# CG10857, GH21062p in Drosophila melanogaster [Q7YU16]

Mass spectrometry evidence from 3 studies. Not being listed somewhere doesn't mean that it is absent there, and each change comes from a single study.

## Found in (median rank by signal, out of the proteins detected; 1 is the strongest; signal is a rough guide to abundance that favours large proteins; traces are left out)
- testis: rank 2200 of 5700 (1 study)
- head: rank 3400 of 5300 (1 study)

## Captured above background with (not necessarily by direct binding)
- MIM-Emerald pull-down vs yw control pull-down — anti-GFP pull-downs from salivary glands of third instar Drosophila melanogaster larvae — 12× (n=4)